# GRP78 – 78 kDa glucose-regulated protein, Salmo salar [B5X397]

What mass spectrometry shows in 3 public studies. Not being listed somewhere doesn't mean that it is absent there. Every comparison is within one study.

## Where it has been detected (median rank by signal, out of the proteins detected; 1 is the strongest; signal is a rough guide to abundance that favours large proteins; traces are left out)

- pituitary gland | no. 200 of 9400 (1 study)
- skin mucus | no. 120 of 860 (1 study)
- telencephalon | no. 1100 of 9700 (1 study)
- blood plasma | no. 220 of 370 (1 study)
- cerebellum | no. 1200 of 9300 (1 study)
- medulla oblongata | no. 1300 of 9100 (1 study)
- optic tectum | no. 1600 of 9400 (1 study)